## Small molecules in maize leaves infected with southern leaf blight at 28°C, negative-ion targeted panel

Two-week-old maize plants kept at 28°C had their third leaf spot-inoculated with spores of Cochliobolus heterostrophus, the fungus that causes southern leaf blight. Leaves were harvested 72 hours later. Extracts were screened in negative ion mode against a small library of compounds confirmed with pure standards, covering central metabolism, the shikimate pathway and defence signalling.

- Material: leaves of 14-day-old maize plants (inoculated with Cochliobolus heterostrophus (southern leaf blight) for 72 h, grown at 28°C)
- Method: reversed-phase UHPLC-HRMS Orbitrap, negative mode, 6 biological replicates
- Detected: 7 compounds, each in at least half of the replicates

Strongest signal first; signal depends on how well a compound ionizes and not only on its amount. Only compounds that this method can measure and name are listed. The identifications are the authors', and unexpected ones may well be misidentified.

- Citric acid
- Shikimic acid
- Ribose 5-phosphate
- Valine
- Salicylic acid
- Mevalonic acid
- Catechol

Citric acid, a tricarboxylic acid cycle intermediate, leads the list, followed by shikimic acid, a precursor of aromatic amino acids and phenylpropanoid defence compounds. The defence hormone salicylic acid is also detected. Infected leaves also contain fungal tissue.